PC 52:6

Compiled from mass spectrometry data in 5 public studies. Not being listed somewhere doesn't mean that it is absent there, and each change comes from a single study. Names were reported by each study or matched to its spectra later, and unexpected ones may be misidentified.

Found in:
- basal ganglia (Mus musculus); 2 studies
- cerebellum (Mus musculus); 2 studies
- cerebral cortex (Mus musculus); 2 studies
- hippocampus (Mus musculus); 2 studies
- hypothalamus (Mus musculus); 2 studies
- medulla (Mus musculus); 2 studies
- midbrain (Mus musculus); 2 studies
- olfactory bulb (Mus musculus); 2 studies
- pons (Mus musculus); 2 studies
- thalamus (Mus musculus); 2 studies
- HEK293T cells (Homo sapiens); 1 study
- MIA PaCa-2 cells (Homo sapiens); 1 study
- brain (Mus musculus); 1 study
- eye (Mus musculus); 1 study